== PA4112 histidine kinase in Pseudomonas aeruginosa [Q9HWR8] ==

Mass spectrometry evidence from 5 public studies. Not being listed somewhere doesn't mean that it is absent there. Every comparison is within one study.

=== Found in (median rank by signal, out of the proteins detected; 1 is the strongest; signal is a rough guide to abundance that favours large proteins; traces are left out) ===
cultured cells | rank 1700 of 3800 (5 studies, 890 to 2200)
cultured cells (Pseudomonas aeruginosa with Pseudomonas phage phiKZ) | rank 2100 of 3300 (1 study)

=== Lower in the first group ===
Pseudomonas aeruginosa cultured in LB medium to early stationary phase | oxaborole-resistant mutant 5 vs wild type | 1.5x (n=4)
Pseudomonas aeruginosa cultured in LB medium to early stationary phase | oxaborole-resistant mutant 11 vs wild type | 2x (n=4)